CTHT_0025290, Mitochondrial import inner membrane translocase subunit TIM14, Chaetomium thermophilum

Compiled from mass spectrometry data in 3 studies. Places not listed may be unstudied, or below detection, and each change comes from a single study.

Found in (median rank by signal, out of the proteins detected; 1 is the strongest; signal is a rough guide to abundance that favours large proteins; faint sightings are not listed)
cultured cells; #1700 of 5000 (1 study)
mycelium; #2000 of 3700 (1 study)

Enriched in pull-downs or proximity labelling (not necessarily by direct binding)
SND3-TwinStrep/CCDC47-FLAG pull-down vs wild-type control pull-down [anti-FLAG pull-downs from Chaetomium thermophilum membranes]: 2.2x (n=4)